bhmt (Betaine--homocysteine S-methyltransferase 1) in Salmo salar

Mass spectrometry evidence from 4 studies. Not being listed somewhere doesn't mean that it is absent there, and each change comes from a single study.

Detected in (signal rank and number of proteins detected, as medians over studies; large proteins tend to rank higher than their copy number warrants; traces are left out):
* skin mucus [#21 of 860 (1 study)]
* foodcrust [#70 of 190 (1 study)]
* blood serum [#200 of 440 (1 study)]
* telencephalon [#3200 of 9700 (1 study)]
* pituitary gland [#4200 of 9400 (1 study)]
* medulla oblongata [#5100 of 9100 (1 study)]
* optic tectum [#5400 of 9400 (1 study)]
* cerebellum [#6500 of 9300 (1 study)]